nup155.L Nuclear pore complex protein Nup155, Xenopus laevis

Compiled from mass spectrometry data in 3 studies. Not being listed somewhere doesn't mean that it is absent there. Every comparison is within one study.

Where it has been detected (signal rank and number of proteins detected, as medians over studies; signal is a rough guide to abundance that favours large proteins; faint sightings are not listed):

• oocytes  no. 1500 of 5100 (1 study)

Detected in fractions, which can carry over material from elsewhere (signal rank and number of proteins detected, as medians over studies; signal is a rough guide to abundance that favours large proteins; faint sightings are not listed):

• egg extract, chromatin  no. 43 of 460 (1 study)
• egg extract, sucrose gradient fraction  no. 450 of 2000 (1 study)

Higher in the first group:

• Ran-L43E and PEG 3350 (lamin assembly conditions) vs buffer only [sucrose gradient fraction 10 of interphase egg extract from Xenopus laevis]: 9× (n=3)

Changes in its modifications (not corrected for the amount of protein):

• S743 phosphorylation (A0A974I5W8): Gwl depletion vs control antibody, at germinal vesicle breakdown [progesterone-matured Xenopus laevis oocytes injected with HA-TRIM21 mRNA]: 21× lower (n=5)
• S743 phosphorylation (A0A974I5W8): Gwl depletion vs control antibody, 4 h after germinal vesicle breakdown [progesterone-matured Xenopus laevis oocytes injected with HA-TRIM21 mRNA]: 24× lower (n=5)